Title: Trypanosoma cruzi Uncharacterized protein (TCDM_08190)

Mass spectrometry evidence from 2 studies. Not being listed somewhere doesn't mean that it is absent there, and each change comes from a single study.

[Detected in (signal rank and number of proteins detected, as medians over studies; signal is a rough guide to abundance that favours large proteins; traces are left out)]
* cultured cells; rank 1200 of 3500 (2 studies)

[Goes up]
* metacyclic trypomastigotes vs epimastigotes — Trypanosoma cruzi Sylvio X10 metacyclic trypomastigotes purified from culture vs Trypanosoma cruzi Sylvio X10 epimastigotes from axenic culture — 2.9-fold (n=4)
* cell-derived trypomastigotes vs epimastigotes — Trypanosoma cruzi Sylvio X10 cell culture-derived trypomastigotes from infected H9-C2 cardiomyocyte cultures vs Trypanosoma cruzi Sylvio X10 epimastigotes from axenic culture — 2-fold (n=4)